cAMP-dependent protein kinase catalytic subunit gamma (PRKACG), Homo sapiens

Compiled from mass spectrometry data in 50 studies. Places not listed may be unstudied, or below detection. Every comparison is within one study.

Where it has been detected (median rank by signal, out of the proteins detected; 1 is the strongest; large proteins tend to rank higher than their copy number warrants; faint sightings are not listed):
- iPSC-derived neurons — #1100 of 7600 (2 studies)
- heart left ventricle — #920 of 2800 (2 studies, 270 to 1600)
- semen — #750 of 1800 (1 study)
- sperm — #1000 of 2600 (9 studies, middle half 800 to 1100)
- COR-L24 cells — #1900 of 8500 (1 study)
- melanoma — #1500 of 4800 (1 study)
- skeletal muscle fibers — #1100 of 2200 (1 study)
- cortical organoids — #1700 of 3400 (1 study)
- CD34+ bone marrow cells — #2100 of 4100 (1 study)
- NCI-H1975 cells — #3000 of 7900 (1 study)
- OCI-AML3 cells — #2100 of 4100 (1 study)
- NCI-H2030 cells — #3100 of 7900 (1 study)
- DU145 cells — #2700 of 6000 (1 study)
- liver — #2500 of 5100 (4 studies, 1100 to 2800)
- AML blasts — #2500 of 5000 (1 study)
- A431/CCKBR cells — #2200 of 3500 (1 study)
- TT cells — #3400 of 8100 (1 study)
- glioblastoma primary cells — #2100 of 3200 (1 study)
- LPS141 cells — #3600 of 8200 (1 study)
- HT-1080 cells — #2600 of 4200 (1 study)
- A431 cells — #3600 of 7900 (1 study)
- astrocytes (Homo sapiens with Severe acute respiratory syndrome coronavirus 2) — #3100 of 5600 (1 study)
- brain — #3400 of 6300 (1 study)
- iPSC-derived macrophages — #4300 of 9100 (1 study)
- intestinal organoid monolayers (Homo sapiens with microbial community) — #3600 of 6300 (1 study)
- astrocytes (Homo sapiens with Human immunodeficiency virus 1 with Severe acute respiratory syndrome coronavirus 2) — #3400 of 5600 (1 study)
- QBI-293 cells — #4000 of 7000 (1 study)
- substantia nigra — #3500 of 5200 (1 study)
- medulloblastoma — #4200 of 7200 (1 study)
- LNCaP cells — #3800 of 6000 (1 study)
- SK-MEL-147 cells — #4500 of 8000 (1 study)
- SW480 cells — #4300 of 7200 (2 studies, 3600 to 5000)
- AML cells — #3900 of 5700 (1 study)
- intestinal organoid monolayers — #4100 of 6300 (1 study)
- SK-MEL-2 cells — #4700 of 8000 (1 study)
- BLM cells — #4700 of 7700 (1 study)
- liver sinusoidal endothelial cells — #4700 of 6800 (1 study)
- KYSE-270 cells — #5500 of 8300 (1 study)

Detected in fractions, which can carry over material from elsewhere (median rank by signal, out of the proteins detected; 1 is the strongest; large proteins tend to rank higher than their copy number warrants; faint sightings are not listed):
- neuroblastoma xenograft, plasma membrane — #490 of 4400 (1 study)

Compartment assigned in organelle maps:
- cytosol — NCI-H1975 cells

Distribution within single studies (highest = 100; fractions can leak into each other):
- MDA-MB-157 cells 100, MCF7 cells 63, HCC1419 cells 56, HCC38 cells 54, down to CAL-51 cells 38
- COG-LL-355h cells 100, TALL-104 cells 86, COG-LL-394h cells 78, MOLT-13 cells 75, down to 697 cells 30
- COR-L24 cells 100, TT cells 33, KYSE-270 cells 8, SU.86.86 cells 6
- NCI-H1975 cells 100, NCI-H2030 cells 88, Jurkat cells 86, MCF7 cells 82, down to SK-MEL-2 cells 39

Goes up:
- SARS-CoV-2 infection vs mock — primary human brain astrocytes cultured from healthy cortical tissue — 2-fold (n=3)
- HIV-1 and SARS-CoV-2 co-infection vs mock — primary human brain astrocytes cultured from healthy cortical tissue — 1.3-fold (n=3)
- SARS-CoV-2 infection (24 h) vs mock — human Calu-3 cells — 1.3-fold (n=3)
- PSTK knockout vs wild type — human HT-1080 cells — 1.9-fold (n=5)
- crenolanib plus HPI-1 combination vs DMSO control — human MOLM-14 acute myeloid leukemia cells — 1.3-fold (n=3)
- sotorasib (5 days) vs DMSO — human pancreatic ductal adenocarcinoma cells — 2.4-fold (n=3)
- JWJ-01-306 (5 days) vs DMSO — human pancreatic ductal adenocarcinoma cells — 2-fold (n=3)

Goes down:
- ancestral SARS-CoV-2 (7 days) vs UV-inactivated ancestral virus — human Calu-3 lung adenocarcinoma cells — 1.4-fold (n=3)
- JWJ-01-306 (3 days) vs DMSO — human pancreatic ductal adenocarcinoma cells — 2-fold (n=3)
- SW620 vs SW480 cells — human SW620 colorectal adenocarcinoma cells vs human SW480 colorectal adenocarcinoma cells — 1.8-fold (n=3)

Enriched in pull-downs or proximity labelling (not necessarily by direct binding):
- StcE E447D pull-down vs unenriched lysate — StcE E447D mucin pull-downs from human Capan-2 pancreatic cancer cell lysate vs human Capan-2 pancreatic cancer cell lysate — 17-fold (n=3)
- Sid bait pull-down vs resin without bait, untreated cells — Sid-bait resin pull-downs from human cultured cells — quantified only in untreated, Sid (n=3)
- Sid bait pull-down vs resin without bait, monensin-treated cells — Sid-bait resin pull-downs from human cultured cells — quantified only in monensin, Sid (n=3)
- 1 µM XO44 probe vs no probe (DMSO only) — XO44 probe pull-downs from human MV4-11 cells — 4-fold (n=2)